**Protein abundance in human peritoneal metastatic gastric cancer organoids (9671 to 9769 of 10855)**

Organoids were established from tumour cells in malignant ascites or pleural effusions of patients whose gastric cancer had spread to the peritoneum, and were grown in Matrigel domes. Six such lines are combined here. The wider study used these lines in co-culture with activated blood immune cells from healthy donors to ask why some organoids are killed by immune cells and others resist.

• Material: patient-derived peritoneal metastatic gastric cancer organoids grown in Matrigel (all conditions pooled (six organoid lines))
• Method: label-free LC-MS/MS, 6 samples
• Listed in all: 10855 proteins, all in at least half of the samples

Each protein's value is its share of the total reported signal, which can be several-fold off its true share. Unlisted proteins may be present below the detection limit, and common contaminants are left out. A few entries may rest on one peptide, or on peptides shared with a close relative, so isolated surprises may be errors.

{"rank": 9671, "gene": "ATP2B2", "protein id": "Q01814", "protein": "Plasma membrane calcium-transporting ATPase 2", "amount (ppm)": 2.4, "detected in": "4/6"}
{"rank": 9672, "gene": "ARHGAP25", "protein id": "P42331", "protein": "Rho GTPase-activating protein 25", "amount (ppm)": 2.4, "detected in": "5/6"}
{"rank": 9673, "gene": "FJX1", "protein id": "Q86VR8", "protein": "Four-jointed box protein 1", "amount (ppm)": 2.4, "detected in": "3/6"}
{"rank": 9674, "gene": "PTGIS", "protein id": "Q16647", "protein": "Prostacyclin synthase", "amount (ppm)": 2.4, "detected in": "3/6"}
{"rank": 9675, "gene": "PHLDB3", "protein id": "Q6NSJ2", "protein": "Pleckstrin homology-like domain family B member 3", "amount (ppm)": 2.4, "detected in": "6/6"}
{"rank": 9676, "gene": "MAGI2", "protein id": "Q86UL8", "protein": "Membrane-associated guanylate kinase, WW and PDZ domain-containing protein 2", "amount (ppm)": 2.4, "detected in": "3/6"}
{"rank": 9677, "gene": "MTMR4", "protein id": "Q9NYA4", "protein": "Phosphatidylinositol-3,5-bisphosphate 3-phosphatase MTMR4", "amount (ppm)": 2.4, "detected in": "5/6"}
{"rank": 9678, "gene": "ZBTB4", "protein id": "Q9P1Z0", "protein": "Zinc finger and BTB domain-containing protein 4", "amount (ppm)": 2.3, "detected in": "6/6"}
{"rank": 9679, "gene": "BHMT2", "protein id": "Q9H2M3", "protein": "S-methylmethionine--homocysteine S-methyltransferase BHMT2", "amount (ppm)": 2.3, "detected in": "4/6"}
{"rank": 9680, "gene": "BBS2", "protein id": "Q9BXC9", "protein": "BBSome complex member BBS2", "amount (ppm)": 2.3, "detected in": "6/6"}
{"rank": 9681, "gene": "SENP7", "protein id": "Q9BQF6", "protein": "Sentrin-specific protease 7", "amount (ppm)": 2.3, "detected in": "5/6"}
{"rank": 9682, "gene": "RNF216", "protein id": "Q9NWF9", "protein": "E3 ubiquitin-protein ligase RNF216", "amount (ppm)": 2.3, "detected in": "6/6"}
{"rank": 9683, "gene": "FRMD4B", "protein id": "Q9Y2L6", "protein": "FERM domain-containing protein 4B", "amount (ppm)": 2.3, "detected in": "5/6"}
{"rank": 9684, "gene": "NCKAP5L", "protein id": "Q9HCH0", "protein": "Nck-associated protein 5-like", "amount (ppm)": 2.3, "detected in": "4/6"}
{"rank": 9685, "gene": "ZNG1F", "protein id": "Q4V339", "protein": "Zinc-regulated GTPase metalloprotein activator 1F", "amount (ppm)": 2.3, "detected in": "4/6"}
{"rank": 9686, "gene": "CASD1", "protein id": "Q96PB1", "protein": "N-acetylneuraminate (7)9-O-acetyltransferase", "amount (ppm)": 2.3, "detected in": "4/6"}
{"rank": 9687, "gene": "PDLIM4", "protein id": "P50479", "protein": "PDZ and LIM domain protein 4", "amount (ppm)": 2.3, "detected in": "4/6"}
{"rank": 9688, "gene": "CYB5D2", "protein id": "Q8WUJ1", "protein": "Neuferricin", "amount (ppm)": 2.3, "detected in": "6/6"}
{"rank": 9689, "gene": "RGS14", "protein id": "O43566", "protein": "Regulator of G-protein signaling 14", "amount (ppm)": 2.3, "detected in": "6/6"}
{"rank": 9690, "gene": "FAM204A", "protein id": "Q9H8W3", "protein": "Protein FAM204A", "amount (ppm)": 2.3, "detected in": "6/6"}
{"rank": 9691, "gene": "TNFRSF12A", "protein id": "Q9NP84", "protein": "Tumor necrosis factor receptor superfamily member 12A", "amount (ppm)": 2.3, "detected in": "5/6"}
{"rank": 9692, "gene": "FRMD3", "protein id": "A2A2Y4", "protein": "FERM domain-containing protein 3", "amount (ppm)": 2.3, "detected in": "3/6"}
{"rank": 9693, "gene": "TNFSF10", "protein id": "P50591", "protein": "Tumor necrosis factor ligand superfamily member 10", "amount (ppm)": 2.3, "detected in": "5/6"}
{"rank": 9694, "gene": "ANKH", "protein id": "Q9HCJ1", "protein": "Mineralization regulator ANKH", "amount (ppm)": 2.3, "detected in": "4/6"}
{"rank": 9695, "gene": "RALGPS1", "protein id": "Q5JS13", "protein": "Ras-specific guanine nucleotide-releasing factor RalGPS1", "amount (ppm)": 2.3, "detected in": "4/6"}
{"rank": 9696, "gene": "ANKRD36C", "protein id": "Q5JPF3", "protein": "Ankyrin repeat domain-containing protein 36C", "amount (ppm)": 2.3, "detected in": "6/6"}
{"rank": 9697, "gene": "EIF1B", "protein id": "O60739", "protein": "Eukaryotic translation initiation factor 1b", "amount (ppm)": 2.3, "detected in": "6/6"}
{"rank": 9698, "gene": "DOCK11", "protein id": "Q5JSL3", "protein": "Dedicator of cytokinesis protein 11", "amount (ppm)": 2.3, "detected in": "4/6"}
{"rank": 9699, "gene": "ARL4C", "protein id": "P56559", "protein": "ADP-ribosylation factor-like protein 4C", "amount (ppm)": 2.3, "detected in": "4/6"}
{"rank": 9700, "gene": "ATP23", "protein id": "Q9Y6H3", "protein": "Mitochondrial inner membrane protease ATP23 homolog", "amount (ppm)": 2.3, "detected in": "6/6"}
{"rank": 9701, "gene": "ZNF655", "protein id": "Q8N720", "protein": "Zinc finger protein 655", "amount (ppm)": 2.3, "detected in": "5/6"}
{"rank": 9702, "gene": "TENT4A", "protein id": "Q5XG87", "protein": "Terminal nucleotidyltransferase 4A", "amount (ppm)": 2.3, "detected in": "6/6"}
{"rank": 9703, "gene": "ZNF888", "protein id": "P0CJ79", "protein": "Zinc finger protein 888", "amount (ppm)": 2.3, "detected in": "5/6"}
{"rank": 9704, "gene": "VOPP1", "protein id": "Q96AW1", "protein": "WW domain binding protein VOPP1", "amount (ppm)": 2.3, "detected in": "6/6"}
{"rank": 9705, "gene": "ADGRL1", "protein id": "O94910", "protein": "Adhesion G protein-coupled receptor L1", "amount (ppm)": 2.3, "detected in": "5/6"}
{"rank": 9706, "gene": "CYREN", "protein id": "Q9BWK5", "protein": "Cell cycle regulator of non-homologous end joining", "amount (ppm)": 2.3, "detected in": "4/6"}
{"rank": 9707, "gene": "ADGRG7", "protein id": "Q96K78", "protein": "Adhesion G-protein coupled receptor G7", "amount (ppm)": 2.3, "detected in": "4/6"}
{"rank": 9708, "gene": "BTRC", "protein id": "Q9Y297", "protein": "F-box/WD repeat-containing protein 1A", "amount (ppm)": 2.3, "detected in": "5/6"}
{"rank": 9709, "gene": "ZNF189", "protein id": "O75820", "protein": "Zinc finger protein 189", "amount (ppm)": 2.3, "detected in": "5/6"}
{"rank": 9710, "gene": "NAV1", "protein id": "Q8NEY1", "protein": "Neuron navigator 1", "amount (ppm)": 2.3, "detected in": "4/6"}
{"rank": 9711, "gene": "FOXM1", "protein id": "Q08050", "protein": "Forkhead box protein M1", "amount (ppm)": 2.3, "detected in": "4/6"}
{"rank": 9712, "gene": "TNFRSF1B", "protein id": "P20333", "protein": "Tumor necrosis factor receptor superfamily member 1B", "amount (ppm)": 2.3, "detected in": "4/6"}
{"rank": 9713, "gene": "VCPKMT", "protein id": "Q9H867", "protein": "Protein N-lysine methyltransferase METTL21D", "amount (ppm)": 2.3, "detected in": "6/6"}
{"rank": 9714, "gene": "ABCA12", "protein id": "Q86UK0", "protein": "Glucosylceramide transporter ABCA12", "amount (ppm)": 2.3, "detected in": "3/6"}
{"rank": 9715, "gene": "XIRP2", "protein id": "A4UGR9", "protein": "Xin actin-binding repeat-containing protein 2", "amount (ppm)": 2.3, "detected in": "3/6"}
{"rank": 9716, "gene": "PIAS3", "protein id": "Q9Y6X2", "protein": "E3 SUMO-protein ligase PIAS3", "amount (ppm)": 2.3, "detected in": "4/6"}
{"rank": 9717, "gene": "SCAND3", "protein id": "Q6R2W3", "protein": "SCAN domain-containing protein 3", "amount (ppm)": 2.3, "detected in": "4/6"}
{"rank": 9718, "gene": "KLHL29", "protein id": "Q96CT2", "protein": "Kelch-like protein 29", "amount (ppm)": 2.3, "detected in": "4/6"}
{"rank": 9719, "gene": "IL4R", "protein id": "P24394", "protein": "Interleukin-4 receptor subunit alpha", "amount (ppm)": 2.3, "detected in": "6/6"}
{"rank": 9720, "gene": "SFT2D1", "protein id": "Q8WV19", "protein": "Vesicle transport protein SFT2A", "amount (ppm)": 2.3, "detected in": "5/6"}
{"rank": 9721, "gene": "ZNF432", "protein id": "O94892", "protein": "Zinc finger protein 432", "amount (ppm)": 2.3, "detected in": "5/6"}
{"rank": 9722, "gene": "ZNF440", "protein id": "Q8IYI8", "protein": "Zinc finger protein 440", "amount (ppm)": 2.3, "detected in": "6/6"}
{"rank": 9723, "gene": "ZNF639", "protein id": "Q9UID6", "protein": "Zinc finger protein 639", "amount (ppm)": 2.3, "detected in": "5/6"}
{"rank": 9724, "gene": "HIPK2", "protein id": "Q9H2X6", "protein": "Homeodomain-interacting protein kinase 2", "amount (ppm)": 2.3, "detected in": "6/6"}
{"rank": 9725, "gene": "TLNRD1", "protein id": "Q9H1K6", "protein": "Talin rod domain-containing protein 1", "amount (ppm)": 2.3, "detected in": "4/6"}
{"rank": 9726, "gene": "BIRC3", "protein id": "Q13489", "protein": "Baculoviral IAP repeat-containing protein 3", "amount (ppm)": 2.3, "detected in": "6/6"}
{"rank": 9727, "gene": "FYN", "protein id": "P06241", "protein": "Tyrosine-protein kinase Fyn", "amount (ppm)": 2.3, "detected in": "6/6"}
{"rank": 9728, "gene": "HECW1", "protein id": "Q76N89", "protein": "E3 ubiquitin-protein ligase HECW1", "amount (ppm)": 2.3, "detected in": "3/6"}
{"rank": 9729, "gene": "ZNF414", "protein id": "Q96IQ9", "protein": "Zinc finger protein 414", "amount (ppm)": 2.3, "detected in": "6/6"}
{"rank": 9730, "gene": "WASF1", "protein id": "Q92558", "protein": "Actin-binding protein WASF1", "amount (ppm)": 2.3, "detected in": "5/6"}
{"rank": 9731, "gene": "TMEM98", "protein id": "Q9Y2Y6", "protein": "Transmembrane protein 98", "amount (ppm)": 2.3, "detected in": "5/6"}
{"rank": 9732, "gene": "FAM234B", "protein id": "A2RU67", "protein": "Protein FAM234B", "amount (ppm)": 2.3, "detected in": "5/6"}
{"rank": 9733, "gene": "RGL3", "protein id": "Q3MIN7", "protein": "Ral guanine nucleotide dissociation stimulator-like 3", "amount (ppm)": 2.3, "detected in": "5/6"}
{"rank": 9734, "gene": "SVEP1", "protein id": "Q4LDE5", "protein": "Sushi, von Willebrand factor type A, EGF and pentraxin domain-containing protein 1", "amount (ppm)": 2.3, "detected in": "6/6"}
{"rank": 9735, "gene": "TFDP3", "protein id": "Q5H9I0", "protein": "Transcription factor Dp family member 3", "amount (ppm)": 2.3, "detected in": "6/6"}
{"rank": 9736, "gene": "SNX10", "protein id": "Q9Y5X0", "protein": "Sorting nexin-10", "amount (ppm)": 2.3, "detected in": "5/6"}
{"rank": 9737, "gene": "PPDPF", "protein id": "Q9H3Y8", "protein": "Pancreatic progenitor cell differentiation and proliferation factor", "amount (ppm)": 2.3, "detected in": "5/6"}
{"rank": 9738, "gene": "JCHAIN", "protein id": "P01591", "protein": "Immunoglobulin J chain", "amount (ppm)": 2.2, "detected in": "4/6"}
{"rank": 9739, "gene": "VGLL4", "protein id": "Q14135", "protein": "Transcription cofactor vestigial-like protein 4", "amount (ppm)": 2.2, "detected in": "6/6"}
{"rank": 9740, "gene": "RSAD2", "protein id": "Q8WXG1", "protein": "S-adenosylmethionine-dependent nucleotide dehydratase RSAD2", "amount (ppm)": 2.2, "detected in": "4/6"}
{"rank": 9741, "gene": "IFNAR2", "protein id": "P48551", "protein": "Interferon alpha/beta receptor 2", "amount (ppm)": 2.2, "detected in": "5/6"}
{"rank": 9742, "gene": "SCLT1", "protein id": "Q96NL6", "protein": "Sodium channel and clathrin linker 1", "amount (ppm)": 2.2, "detected in": "4/6"}
{"rank": 9743, "gene": "FBXO17", "protein id": "Q96EF6", "protein": "F-box only protein 17", "amount (ppm)": 2.2, "detected in": "5/6"}
{"rank": 9744, "gene": "ENC1", "protein id": "O14682", "protein": "Ectoderm-neural cortex protein 1", "amount (ppm)": 2.2, "detected in": "6/6"}
{"rank": 9745, "gene": "RHOU", "protein id": "Q7L0Q8", "protein": "Rho-related GTP-binding protein RhoU", "amount (ppm)": 2.2, "detected in": "4/6"}
{"rank": 9746, "gene": "ZNF777", "protein id": "Q9ULD5", "protein": "Zinc finger protein 777", "amount (ppm)": 2.2, "detected in": "6/6"}
{"rank": 9747, "gene": "ZBTB41", "protein id": "Q5SVQ8", "protein": "Zinc finger and BTB domain-containing protein 41", "amount (ppm)": 2.2, "detected in": "5/6"}
{"rank": 9748, "gene": "CDKN2AIPNL", "protein id": "Q96HQ2", "protein": "CDKN2AIP N-terminal-like protein", "amount (ppm)": 2.2, "detected in": "4/6"}
{"rank": 9749, "gene": "PLEKHA4", "protein id": "Q9H4M7", "protein": "Pleckstrin homology domain-containing family A member 4", "amount (ppm)": 2.2, "detected in": "5/6"}
{"rank": 9750, "gene": "ADRA2A", "protein id": "P08913", "protein": "Alpha-2A adrenergic receptor", "amount (ppm)": 2.2, "detected in": "4/6"}
{"rank": 9751, "gene": "C2orf15", "protein id": "Q8WU43", "protein": "Uncharacterized protein C2orf15", "amount (ppm)": 2.2, "detected in": "4/6"}
{"rank": 9752, "gene": "INO80D", "protein id": "Q53TQ3", "protein": "INO80 complex subunit D", "amount (ppm)": 2.2, "detected in": "6/6"}
{"rank": 9753, "gene": "PRRG4", "protein id": "Q9BZD6", "protein": "Transmembrane gamma-carboxyglutamic acid protein 4", "amount (ppm)": 2.2, "detected in": "4/6"}
{"rank": 9754, "gene": "MEGF8", "protein id": "Q7Z7M0", "protein": "Multiple epidermal growth factor-like domains protein 8", "amount (ppm)": 2.2, "detected in": "6/6"}
{"rank": 9755, "gene": "DPH7", "protein id": "Q9BTV6", "protein": "Diphthine methyltransferase", "amount (ppm)": 2.2, "detected in": "5/6"}
{"rank": 9756, "gene": "IMMP1L", "protein id": "Q96LU5", "protein": "Mitochondrial inner membrane protease subunit 1", "amount (ppm)": 2.2, "detected in": "5/6"}
{"rank": 9757, "gene": "KLHL21", "protein id": "Q9UJP4", "protein": "Kelch-like protein 21", "amount (ppm)": 2.2, "detected in": "5/6"}
{"rank": 9758, "gene": "LEPROTL1", "protein id": "O95214", "protein": "Leptin receptor overlapping transcript-like 1", "amount (ppm)": 2.2, "detected in": "6/6"}
{"rank": 9759, "gene": "TMEM184B", "protein id": "Q9Y519", "protein": "Transmembrane protein 184B", "amount (ppm)": 2.2, "detected in": "6/6"}
{"rank": 9760, "gene": "CLEC7A", "protein id": "Q9BXN2", "protein": "C-type lectin domain family 7 member A", "amount (ppm)": 2.2, "detected in": "4/6"}
{"rank": 9761, "gene": "GAB4", "protein id": "Q2WGN9", "protein": "GRB2-associated-binding protein 4", "amount (ppm)": 2.2, "detected in": "5/6"}
{"rank": 9762, "gene": "PLEKHN1", "protein id": "Q494U1", "protein": "Pleckstrin homology domain-containing family N member 1", "amount (ppm)": 2.2, "detected in": "6/6"}
{"rank": 9763, "gene": "NFATC2", "protein id": "Q13469", "protein": "Nuclear factor of activated T-cells, cytoplasmic 2", "amount (ppm)": 2.2, "detected in": "5/6"}
{"rank": 9764, "gene": "BGN", "protein id": "P21810", "protein": "Biglycan", "amount (ppm)": 2.2, "detected in": "4/6"}
{"rank": 9765, "gene": "ZXDC", "protein id": "Q2QGD7", "protein": "Zinc finger protein ZXDC", "amount (ppm)": 2.2, "detected in": "6/6"}
{"rank": 9766, "gene": "BTBD6", "protein id": "Q96KE9", "protein": "BTB/POZ domain-containing protein 6", "amount (ppm)": 2.2, "detected in": "5/6"}
{"rank": 9767, "gene": "ZNF268", "protein id": "Q14587", "protein": "Zinc finger protein 268", "amount (ppm)": 2.2, "detected in": "5/6"}
{"rank": 9768, "gene": "KRCC1", "protein id": "Q9NPI7", "protein": "Lysine-rich coiled-coil protein 1", "amount (ppm)": 2.2, "detected in": "6/6"}
{"rank": 9769, "gene": "ZNF131", "protein id": "P52739", "protein": "Zinc finger protein 131", "amount (ppm)": 2.2, "detected in": "6/6"}